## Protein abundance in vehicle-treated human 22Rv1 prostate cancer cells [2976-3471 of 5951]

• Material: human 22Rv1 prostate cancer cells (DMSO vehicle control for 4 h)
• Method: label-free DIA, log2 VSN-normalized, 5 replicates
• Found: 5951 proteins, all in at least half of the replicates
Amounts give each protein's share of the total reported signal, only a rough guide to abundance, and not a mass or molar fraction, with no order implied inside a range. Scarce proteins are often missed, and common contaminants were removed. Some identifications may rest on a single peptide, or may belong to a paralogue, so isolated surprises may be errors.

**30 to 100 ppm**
• AAGAB Alpha- and gamma-adaptin-binding protein p34
• AAK1 AP2-associated protein kinase 1
• AAR2 Protein AAR2 homolog
• ABCB7 Iron-sulfur clusters transporter ABCB7, mitochondrial
• ABT1 Activator of basal transcription 1
• ACAD8 Isobutyryl-CoA dehydrogenase, mitochondrial
• ACAP2 Arf-GAP with coiled-coil, ANK repeat and PH domain-containing protein 2
• ACO1 Cytoplasmic aconitate hydratase
• ACOX1 Peroxisomal acyl-coenzyme A oxidase 1
• ACSS2 Acetyl-coenzyme A synthetase, cytoplasmic
• ADO 2-aminoethanethiol dioxygenase
• ADPRS ADP-ribosylhydrolase ARH3
• ADRM1 Proteasomal ubiquitin receptor ADRM1
• ADSS1 Adenylosuccinate synthetase isozyme 1
• AFG2B ATPase family gene 2 protein homolog B
• AFTPH Aftiphilin
• AGPAT3 1-acyl-sn-glycerol-3-phosphate acyltransferase gamma
• AGPS Alkyldihydroxyacetonephosphate synthase, peroxisomal
• AKAP8 A-kinase anchor protein 8
• AKAP8L A-kinase anchor protein 8-like
• AKT1 RAC-alpha serine/threonine-protein kinase
• AKT1S1 Proline-rich AKT1 substrate 1
• ALDH2 Aldehyde dehydrogenase, mitochondrial
• ALDH7A1 Alpha-aminoadipic semialdehyde dehydrogenase
• ALG1 Chitobiosyldiphosphodolichol beta-mannosyltransferase
• ALG2 Alpha-1,3/1,6-mannosyltransferase ALG2
• ALKBH5 RNA demethylase ALKBH5
• AMPD2 AMP deaminase 2
• ANAPC1 Anaphase-promoting complex subunit 1
• ANAPC2 Anaphase-promoting complex subunit 2
• ANKRD28 Serine/threonine-protein phosphatase 6 regulatory ankyrin repeat subunit A
• AP3B2 AP-3 complex subunit beta-2
• ARGLU1 Arginine and glutamate-rich protein 1
• ARHGEF7 Rho guanine nucleotide exchange factor 7
• ARK2N Protein ARK2N
• ARL2BP ADP-ribosylation factor-like protein 2-binding protein
• ARL6IP6 ADP-ribosylation factor-like protein 6-interacting protein 6
• ARMC10 Armadillo repeat-containing protein 10
• ARPC5 Actin-related protein 2/3 complex subunit 5
• ATF7 Cyclic AMP-dependent transcription factor ATF-7
• ATG4B Cysteine protease ATG4B
• ATG7 Ubiquitin-like modifier-activating enzyme ATG7
• ATG9A Autophagy-related protein 9A
• ATPAF2 ATP synthase mitochondrial F1 complex assembly factor 2
• ATXN2 Ataxin-2
• AURKA Aurora kinase A
• AURKB Aurora kinase B
• AZGP1 Zinc-alpha-2-glycoprotein
• BACC1 BPTF-associated chromatin complex component 1
• BAG5 BAG family molecular chaperone regulator 5
• BAIAP2 BAR/IMD domain-containing adapter protein 2
• BAK1 Bcl-2 homologous antagonist/killer
• BCL2L13 Bcl-2-like protein 13
• BCS1L Mitochondrial chaperone BCS1
• BET1L BET1-like protein
• BLMH Bleomycin hydrolase
• BRI3BP BRI3-binding protein
• C17orf75 Protein Njmu-R1
• C1orf122 Uncharacterized protein C1orf122
• CASP6 Caspase-6
• CAST Calpastatin
• CC2D1B Coiled-coil and C2 domain-containing protein 1B
• CCDC134 Coiled-coil domain-containing protein 134
• CCDC25 Coiled-coil domain-containing protein 25
• CCNB1 G2/mitotic-specific cyclin-B1
• CCS Copper chaperone for superoxide dismutase
• CD63 CD63 antigen
• CDC123 Translation initiation factor eIF2 assembly protein
• CDC45 Cell division control protein 45 homolog
• CDK19 Cyclin-dependent kinase 19
• CDK2AP1 Cyclin-dependent kinase 2-associated protein 1
• CDK5RAP2 CDK5 regulatory subunit-associated protein 2
• CDKN2AIP CDKN2A-interacting protein
• CDS2 Phosphatidate cytidylyltransferase 2
• CERT1 Ceramide transfer protein
• CETN3 Centrin-3
• CFAP36 Cilia- and flagella-associated protein 36
• CHD1 Chromodomain-helicase-DNA-binding protein 1
• CHD1L Chromodomain-helicase-DNA-binding protein 1-like
• CHEK1 Serine/threonine-protein kinase Chk1
• CHMP5 Charged multivesicular body protein 5
• CIAO1 Probable cytosolic iron-sulfur protein assembly protein CIAO1
• CIT Citron Rho-interacting kinase
• CLGN Calmegin
• CLNS1A Methylosome subunit pICln
• CLP1 Polyribonucleotide 5'-hydroxyl-kinase Clp1
• CLPTM1L Lipid scramblase CLPTM1L
• COA7 Cytochrome c oxidase assembly factor 7
• COG5 Conserved oligomeric Golgi complex subunit 5
• COG6 Conserved oligomeric Golgi complex subunit 6
• COIL Coilin
• COPRS Coordinator of PRMT5 and differentiation stimulator
• CPNE7 Copine-7
• CST3 Cystatin-C
• CTNS Cystinosin
• CTSC Dipeptidyl peptidase 1
• CWC22 Pre-mRNA-splicing factor CWC22 homolog
• DBI Acyl-CoA-binding protein
• DCK Deoxycytidine kinase
• DDX28 Probable ATP-dependent RNA helicase DDX28
• DDX31 ATP-dependent DNA helicase DDX31
• DERA Deoxyribose-phosphate aldolase
• DGKA Diacylglycerol kinase alpha
• DHRS13 Dehydrogenase/reductase SDR family member 13
• DHRS2 Dehydrogenase/reductase SDR family member 2, mitochondrial
• DHRS4 Dehydrogenase/reductase SDR family member 4
• DHX38 Pre-mRNA-splicing factor ATP-dependent RNA helicase PRP16
• DHX57 Putative ATP-dependent RNA helicase DHX57
• DLG4 Disks large homolog 4
• DLGAP5 Disks large-associated protein 5
• DMAP1 DNA methyltransferase 1-associated protein 1
• DNAAF5 Dynein axonemal assembly factor 5
• DNAJC10 DnaJ homolog subfamily C member 10
• DNAJC17 DnaJ homolog subfamily C member 17
• DNMBP Dynamin-binding protein
• DNPEP Aspartyl aminopeptidase
• DPH1 2-(3-amino-3-carboxypropyl)histidine synthase subunit 1
• DPH5 Diphthine methyl ester synthase
• DPP3 Dipeptidyl peptidase 3
• DPP9 Dipeptidyl peptidase 9
• DPYSL5 Dihydropyrimidinase-related protein 5
• DUS3L tRNA-dihydrouridine(47) synthase [NAD(P)(+)]-like
• DUSP3 Dual specificity protein phosphatase 3
• DYNLT1 Dynein light chain Tctex-type 1
• EARS2 Nondiscriminating glutamyl-tRNA synthetase EARS2, mitochondrial
• EBAG9 Receptor-binding cancer antigen expressed on SiSo cells
• EDEM3 ER degradation-enhancing alpha-mannosidase-like protein 3
• EHD1 EH domain-containing protein 1
• EHMT1 Histone-lysine N-methyltransferase EHMT1
• EHMT2 Histone-lysine N-methyltransferase EHMT2
• EIF2D Eukaryotic translation initiation factor 2D
• EIF4E2 Eukaryotic translation initiation factor 4E type 2
• ELAVL2 ELAV-like protein 2
• ELMO3 Engulfment and cell motility protein 3
• EMC6 ER membrane protein complex subunit 6
• EML4 Echinoderm microtubule-associated protein-like 4
• EPHB4 Ephrin type-B receptor 4
• EPN1 Epsin-1
• ERGIC2 Endoplasmic reticulum-Golgi intermediate compartment protein 2
• ERI3 ERI1 exoribonuclease 3
• EXOC3 Exocyst complex component 3
• EXOC5 Exocyst complex component 5
• EYA3 Protein phosphatase EYA3
• FAHD1 Oxaloacetate tautomerase FAHD1, mitochondrial
• FAM114A1 Protein NOXP20
• FAM20B Glycosaminoglycan xylosylkinase
• FAM234A Protein FAM234A
• FAM241B Protein FAM241B
• FBXL15 F-box/LRR-repeat protein 15
• FBXO7 F-box only protein 7
• FCHO2 F-BAR domain only protein 2
• FER Tyrosine-protein kinase Fer
• FIBP Acidic fibroblast growth factor intracellular-binding protein
• FLYWCH2 FLYWCH family member 2
• FMN1 Formin-1
• FOXRED2 FAD-dependent oxidoreductase domain-containing protein 2
• FYTTD1 UAP56-interacting factor
• GAN Gigaxonin
• GFER FAD-linked sulfhydryl oxidase ALR
• GGACT Gamma-glutamylaminecyclotransferase
• GK Glycerol kinase
• GLMN Glomulin
• GMDS GDP-mannose 4,6 dehydratase
• GMPR2 GMP reductase 2
• GNAQ Guanine nucleotide-binding protein G(q) subunit alpha
• GOLIM4 Golgi integral membrane protein 4
• GOLT1B Vesicle transport protein GOT1B
• GOSR1 Golgi SNAP receptor complex member 1
• GPATCH4 G patch domain-containing protein 4
• GPN1 GPN-loop GTPase 1
• GRIPAP1 GRIP1-associated protein 1
• GSN Gelsolin
• GSTA4 Glutathione S-transferase A4
• GTF2B Transcription initiation factor IIB
• GTPBP10 GTP-binding protein 10
• GTPBP3 5-taurinomethyluridine-[tRNA] synthase subunit GTPB3, mitochondrial
• HDGFL3 Hepatoma-derived growth factor-related protein 3
• HEMK2 Methyltransferase HEMK2
• HERC1 Probable E3 ubiquitin-protein ligase HERC1
• HMCES Abasic site processing protein HMCES
• HMOX2 Heme oxygenase 2
• HPS1 BLOC-3 complex member HPS1
• HSD17B12 Very-long-chain 3-oxoacyl-CoA reductase
• HSDL1 Inactive hydroxysteroid dehydrogenase-like protein 1
• HTRA2 Serine protease HTRA2, mitochondrial
• ICA1 Islet cell autoantigen 1
• IGFBP2 Insulin-like growth factor-binding protein 2
• ILKAP Integrin-linked kinase-associated serine/threonine phosphatase 2C
• INF2 Inverted formin-2
• INTS13 Integrator complex subunit 13
• ISG20L2 Interferon-stimulated 20 kDa exonuclease-like 2
• JUP Junction plakoglobin
• KAT7 Histone acetyltransferase KAT7
• KATNAL2 Katanin p60 ATPase-containing subunit A-like 2
• KBTBD6 Kelch repeat and BTB domain-containing protein 6
• KIFC1 Kinesin-like protein KIFC1
• LARP1B La-related protein 1B
• LETMD1 LETM1 domain-containing protein 1
• LGALSL Galectin-related protein
• LIMD1 LIM domain-containing protein 1
• LNPK Endoplasmic reticulum junction formation protein lunapark
• LPP Lipoma-preferred partner
• LRRC37A2/LRRC37A/LRRC37A3 Leucine-rich repeat-containing protein 37A2
• LRRC8A Volume-regulated anion channel subunit LRRC8A
• LSM7 U6 snRNA-associated Sm-like protein LSm7
• LTV1 Protein LTV1 homolog
• LUC7L Putative RNA-binding protein Luc7-like 1
• LUZP1 Leucine zipper protein 1
• LZTFL1 Leucine zipper transcription factor-like protein 1
• MAN2A1 Alpha-mannosidase 2
• MAN2B1 Lysosomal alpha-mannosidase
• MAPT Microtubule-associated protein tau
• MARK2 Serine/threonine-protein kinase MARK2
• MBD3 Methyl-CpG-binding domain protein 3
• MCAT Malonyl-CoA-acyl carrier protein transacylase, mitochondrial
• MED1 Mediator of RNA polymerase II transcription subunit 1
• MED16 Mediator of RNA polymerase II transcription subunit 16
• MED23 Mediator of RNA polymerase II transcription subunit 23
• METTL26 Methyltransferase-like 26
• METTL2B tRNA N(3)-cytidine methyltransferase METTL2B
• MFF Mitochondrial fission factor
• MFN1 Mitofusin-1
• MGAT1 Alpha-1,3-mannosyl-glycoprotein 2-beta-N-acetylglucosaminyltransferase
• MGME1 Mitochondrial genome maintenance exonuclease 1
• MIER1 Mesoderm induction early response protein 1
• MLF2 Myeloid leukemia factor 2
• MOV10 Helicase MOV-10
• MPHOSPH10 U3 small nucleolar ribonucleoprotein protein MPP10
• MPV17 Mitochondrial inner membrane protein Mpv17
• MPZL1 Myelin protein zero-like protein 1
• MRPL10 Large ribosomal subunit protein uL10m
• MRPL3 Large ribosomal subunit protein uL3m
• MRPL35 Large ribosomal subunit protein bL35m
• MT-ND4 NADH-ubiquinone oxidoreductase chain 4
• MTPAP Poly(A) RNA polymerase, mitochondrial
• MTX2 Metaxin-2
• MVK Mevalonate kinase
• NBAS NBAS subunit of NRZ tethering complex
• NCBP2 Nuclear cap-binding protein subunit 2
• NCEH1 Neutral cholesterol ester hydrolase 1
• NCOR1 Nuclear receptor corepressor 1
• NDC80 Kinetochore protein NDC80 homolog
• NDUFA11 NADH dehydrogenase [ubiquinone] 1 alpha subcomplex subunit 11
• NDUFA3 NADH dehydrogenase [ubiquinone] 1 alpha subcomplex subunit 3
• NDUFAF7 Protein arginine methyltransferase NDUFAF7, mitochondrial
• NDUFB3 NADH dehydrogenase [ubiquinone] 1 beta subcomplex subunit 3
• NDUFS4 NADH dehydrogenase [ubiquinone] iron-sulfur protein 4, mitochondrial
• NECAP2 Adaptin ear-binding coat-associated protein 2
• NECTIN1 Nectin-1
• NEK9 Serine/threonine-protein kinase Nek9
• NFATC2IP NFATC2-interacting protein
• NFYC Nuclear transcription factor Y subunit gamma
• NKRF NF-kappa-B-repressing factor
• NME6 Nucleoside diphosphate kinase 6
• NNT NAD(P) transhydrogenase, mitochondrial
• NOSIP Nitric oxide synthase-interacting protein
• NOTCH1 Neurogenic locus notch homolog protein 1
• NSMCE3 Non-structural maintenance of chromosomes element 3 homolog
• NTMT1 N-terminal Xaa-Pro-Lys N-methyltransferase 1
• NUDT19 Acyl-coenzyme A diphosphatase NUDT19
• NUDT2 Bis(5'-nucleosyl)-tetraphosphatase [asymmetrical]
• NUP58 Nucleoporin p58/p45
• NUTF2 Nuclear transport factor 2
• OR1M1 Olfactory receptor 1M1
• ORC2 Origin recognition complex subunit 2
• ORMDL3 ORM1-like protein 3
• OVCA2 Esterase OVCA2
• OXSM 3-oxoacyl-[acyl-carrier-protein] synthase, mitochondrial
• P3H3 Prolyl 3-hydroxylase 3
• P3H4 Endoplasmic reticulum protein SC65
• PACS1 Phosphofurin acidic cluster sorting protein 1
• PACSIN3 Protein kinase C and casein kinase substrate in neurons protein 3
• PALS2 Protein PALS2
• PAPSS2 Bifunctional 3'-phosphoadenosine 5'-phosphosulfate synthase 2
• PARP9 Protein mono-ADP-ribosyltransferase PARP9
• PCBD2 Pterin-4-alpha-carbinolamine dehydratase 2
• PDCD2L Programmed cell death protein 2-like
• PDCL Phosducin-like protein
• PDCL3 Phosducin-like protein 3
• PDF Peptide deformylase, mitochondrial
• PDLIM7 PDZ and LIM domain protein 7
• PEPD Xaa-Pro dipeptidase
• PET100 Protein PET100 homolog, mitochondrial
• PHF23 PHD finger protein 23
• PHF8 Histone lysine demethylase PHF8
• PHLDA2 Pleckstrin homology-like domain family A member 2
• PIAS2 E3 SUMO-protein ligase PIAS2
• PIGT GPI-anchor transamidase component PIGT
• PITPNA Phosphatidylinositol transfer protein alpha isoform
• PLCB4 1-phosphatidylinositol 4,5-bisphosphate phosphodiesterase beta-4
• PLEKHA6 Pleckstrin homology domain-containing family A member 6
• PLPBP Pyridoxal phosphate homeostasis protein
• PNKP Bifunctional polynucleotide phosphatase/kinase
• PNMA6A Paraneoplastic antigen-like protein 6A
• PNPLA6 Patatin-like phospholipase domain-containing protein 6
• POGLUT1 Protein O-glucosyltransferase 1
• POLR1B DNA-directed RNA polymerase I subunit RPA2
• POLR2G DNA-directed RNA polymerase II subunit RPB7
• POLR2I DNA-directed RNA polymerase II subunit RPB9
• POLR3A DNA-directed RNA polymerase III subunit RPC1
• POLR3F DNA-directed RNA polymerase III subunit RPC6
• PPCDC Phosphopantothenoylcysteine decarboxylase
• PPFIA1 Liprin-alpha-1
• PPIC Peptidyl-prolyl cis-trans isomerase C
• PPIL4 Peptidyl-prolyl cis-trans isomerase-like 4
• PPP1R1B Protein phosphatase 1 regulatory subunit 1B
• PPP2R5E Serine/threonine-protein phosphatase 2A 56 kDa regulatory subunit epsilon isoform
• PPP4R3B Serine/threonine-protein phosphatase 4 regulatory subunit 3B
• PPP6R1 Serine/threonine-protein phosphatase 6 regulatory subunit 1
• PPP6R3 Serine/threonine-protein phosphatase 6 regulatory subunit 3
• PRAF2 PRA1 family protein 2
• PRCC Proline-rich protein PRCC
• PRKAG1 5'-AMP-activated protein kinase subunit gamma-1
• PRP4K Serine/threonine-protein kinase PRP4 homolog
• PTCD1 Pentatricopeptide repeat-containing protein 1, mitochondrial
• PTDSS2 Phosphatidylserine synthase 2
• PTGFRN Prostaglandin F2 receptor negative regulator
• PTK2B Protein-tyrosine kinase 2-beta
• PTP4A2 Protein tyrosine phosphatase type IVA 2
• PTPN2 Tyrosine-protein phosphatase non-receptor type 2
• PURA Transcriptional activator protein Pur-alpha
• PYGB Glycogen phosphorylase, brain form
• QDPR Dihydropteridine reductase
• QTRT2 Queuine tRNA-ribosyltransferase accessory subunit 2
• RAB11FIP1 Rab11 family-interacting protein 1
• RAB27A Ras-related protein Rab-27A
• RAB3A Ras-related protein Rab-3A
• RAB3D Ras-related protein Rab-3D
• RAB3GAP2 Rab3 GTPase-activating protein non-catalytic subunit
• RAB4B Ras-related protein Rab-4B
• RAB6B Ras-related protein Rab-6B
• RAB8A Ras-related protein Rab-8A
• RABEP1 Rab GTPase-binding effector protein 1
• RALA Ras-related protein Ral-A
• RAP2B Ras-related protein Rap-2b
• RBBP6 E3 ubiquitin-protein ligase RBBP6
• RBFOX2 RNA binding protein fox-1 homolog 2
• RBM15B Putative RNA-binding protein 15B
• RBM47 RNA-binding protein 47
• RBM7 RNA-binding protein 7
• RELA Transcription factor p65
• REPIN1 DNA-binding protein REPIN1
• RETREG3 Reticulophagy regulator 3
• REXO4 RNA exonuclease 4
• RFT1 Man(5)GlcNAc(2)-PP-dolichol translocation protein RFT1
• RIC8A Chaperone Ric-8A
• RING1 E3 ubiquitin-protein ligase RING1
• RNF114 E3 ubiquitin-protein ligase RNF114
• RNF40 E3 ubiquitin-protein ligase BRE1B
• RNF5 E3 ubiquitin-protein ligase RNF5
• RPA2 Replication protein A 32 kDa subunit
• RPIA Ribose-5-phosphate isomerase
• RPS6KB1 Ribosomal protein S6 kinase beta-1
• RRAGB Ras-related GTP-binding protein B
• RRM2B Ribonucleoside-diphosphate reductase subunit M2 B
• RRP7A Ribosomal RNA-processing protein 7 homolog A
• RRP8 Ribosomal RNA-processing protein 8
• RSL24D1 Probable ribosome biogenesis protein RLP24
• SAAL1 Protein SAAL1
• SAMD9L Sterile alpha motif domain-containing protein 9-like
• SAP130 Histone deacetylase complex subunit SAP130
• SAP30BP SAP30-binding protein
• SCAMP1 Secretory carrier-associated membrane protein 1
• SCML2 Sex comb on midleg-like protein 2
• SCO2 Protein SCO2 homolog, mitochondrial
• SDAD1 Protein SDA1 homolog
• SDF2L1 Stromal cell-derived factor 2-like protein 1
• SEC24A Protein transport protein Sec24A
• SELENOO Protein adenylyltransferase SelO, mitochondrial
• SELENOS Selenoprotein S
• SEMA3C Semaphorin-3C
• SENP3 Sentrin-specific protease 3
• SEPHS1 Selenide, water dikinase 1
• SERPINH1 Serpin H1
• SF3B5 Splicing factor 3B subunit 5
• SFXN2 Sideroflexin-2
• SH2D4A SH2 domain-containing protein 4A
• SHCBP1 SHC SH2 domain-binding protein 1
• SHOC2 Leucine-rich repeat protein SHOC-2
• SIRT5 NAD-dependent protein deacylase sirtuin-5, mitochondrial
• SLBP Histone RNA hairpin-binding protein
• SLC25A40 Mitochondrial glutathione transporter SLC25A40
• SLC30A1 Proton-coupled zinc antiporter SLC30A1
• SLC35B1 Solute carrier family 35 member B1
• SLC39A14 Metal cation symporter ZIP14
• SLU7 Pre-mRNA-splicing factor SLU7
• SMAD2 Mothers against decapentaplegic homolog 2
• SMARCD1 SWI/SNF-related matrix-associated actin-dependent regulator of chromatin subfamily D member 1
• SMN1 Survival motor neuron protein
• SNRNP27 U4/U6.U5 small nuclear ribonucleoprotein 27 kDa protein
• SNRPB2 U2 small nuclear ribonucleoprotein B''
• SNX17 Sorting nexin-17
• SPAG5 Sperm-associated antigen 5
• SPATS2 Spermatogenesis-associated serine-rich protein 2
• SPG21 Maspardin
• SPOCK1 Testican-1
• SQSTM1 Sequestosome-1
• SRA1 Steroid receptor RNA activator 1
• SREK1 Splicing regulatory glutamine/lysine-rich protein 1
• SSNA1 Microtubule nucleation factor SSNA1
• ST3GAL1 CMP-N-acetylneuraminate-beta-galactosamide-alpha-2,3-sialyltransferase 1
• STARD3NL STARD3 N-terminal-like protein
• STAT3 Signal transducer and activator of transcription 3
• STAT6 Signal transducer and activator of transcription 6
• STX18 Syntaxin-18
• STX8 Syntaxin-8
• SUGP1 SURP and G-patch domain-containing protein 1
• SUSD2 Sushi domain-containing protein 2
• SUZ12 Polycomb protein SUZ12
• TAB1 TGF-beta-activated kinase 1 and MAP3K7-binding protein 1
• TAF10 Transcription initiation factor TFIID subunit 10
• TAF9 Transcription initiation factor TFIID subunit 9
• TAMM41 Phosphatidate cytidylyltransferase, mitochondrial
• TAOK3 Serine/threonine-protein kinase TAO3
• TATDN1 Deoxyribonuclease TATDN1
• TBC1D10B TBC1 domain family member 10B
• TCEA1 Transcription elongation factor A protein 1
• TDG G/T mismatch-specific thymine DNA glycosylase
• TFIP11 Tuftelin-interacting protein 11
• TGOLN2 Trans-Golgi network integral membrane protein 2
• THNSL1 Threonine synthase-like 1
• THOC5 THO complex subunit 5
• THUMPD3 tRNA (guanine(6)-N(2))-methyltransferase THUMP3
• TIMELESS Protein timeless homolog
• TIMM29 Mitochondrial import inner membrane translocase subunit Tim29
• TJP2 Tight junction protein 2
• TJP3 Tight junction protein ZO-3
• TMA16 Translation machinery-associated protein 16
• TMBIM6 Bax inhibitor 1
• TMEM126A Transmembrane protein 126A
• TMEM126B Complex I assembly factor TMEM126B, mitochondrial
• TMEM165 Putative divalent cation/proton antiporter TMEM165
• TMEM167B Protein kish-B
• TMEM168 Transmembrane protein 168
• TMEM179B Transmembrane protein 179B
• TMEM256 Transmembrane protein 256
• TMEM65 Transmembrane protein 65
• TNFRSF10B Tumor necrosis factor receptor superfamily member 10B
• TOE1 Target of EGR1 protein 1
• TOR1A Torsin-1A
• TOR1B Torsin-1B
• TOR3A Torsin-3A
• TP53RK EKC/KEOPS complex subunit TP53RK
• TPMT Thiopurine S-methyltransferase
• TRAFD1 TRAF-type zinc finger domain-containing protein 1
• TRAM1 Translocating chain-associated membrane protein 1
• TRAPPC2L Trafficking protein particle complex subunit 2-like protein
• TREX1 Three-prime repair exonuclease 1
• TRIM33 E3 ubiquitin-protein ligase TRIM33
• TRIP12 E3 ubiquitin-protein ligase TRIP12
• TRIP4 Activating signal cointegrator 1
• TRUB2 Pseudouridylate synthase TRUB2, mitochondrial
• TTC19 Tetratricopeptide repeat protein 19, mitochondrial
• TTC27 Tetratricopeptide repeat protein 27
• TTC38 Tetratricopeptide repeat protein 38
• TWF2 Twinfilin-2
• TXLNG Gamma-taxilin
• UBAC2 Ubiquitin-associated domain-containing protein 2
• UBE2Q1 Ubiquitin-conjugating enzyme E2 Q1
• UBE4B Ubiquitin conjugation factor E4 B
• UBFD1 Ubiquitin domain-containing protein UBFD1
• UBQLN2 Ubiquilin-2
• UBXN6 UBX domain-containing protein 6
• UFSP2 Ufm1-specific protease 2
• UQCC1 Ubiquinol-cytochrome c reductase complex assembly factor 1
• URB1 Nucleolar pre-ribosomal-associated protein 1
• USP19 Ubiquitin carboxyl-terminal hydrolase 19
• USP24 Ubiquitin carboxyl-terminal hydrolase 24
• UTP25 U3 small nucleolar RNA-associated protein 25 homolog
• UTP6 U3 small nucleolar RNA-associated protein 6 homolog
• UXT Protein UXT
• VAMP7 Vesicle-associated membrane protein 7
• VANGL1 Vang-like protein 1
• VIRMA Protein virilizer homolog
• VMA12 Vacuolar ATPase assembly protein VMA12
• VPS16 Vacuolar protein sorting-associated protein 16 homolog
• VPS37A Vacuolar protein sorting-associated protein 37A
• VPS45 Vacuolar protein sorting-associated protein 45
• VPS53 Vacuolar protein sorting-associated protein 53 homolog
• VRK2 Serine/threonine-protein kinase VRK2
• VTI1B Vesicle transport through interaction with t-SNAREs homolog 1B
• WASF2 Actin-binding protein WASF2
• WASHC4 WASH complex subunit 4
• WASHC5 WASH complex subunit 5
• WDR55 WD repeat-containing protein 55
• WDR70 WD repeat-containing protein 70
• WDR75 WD repeat-containing protein 75
• WWC1 Protein KIBRA
• XIAP E3 ubiquitin-protein ligase XIAP
• YIPF5 Protein YIPF5
• YTHDC1 YTH domain-containing protein 1
• ZC3H8 Zinc finger CCCH domain-containing protein 8
• ZNF24 Zinc finger protein 24
• ZNF512 Zinc finger protein 512
• ZNF595 Zinc finger protein 595
• ZNF598 E3 ubiquitin-protein ligase ZNF598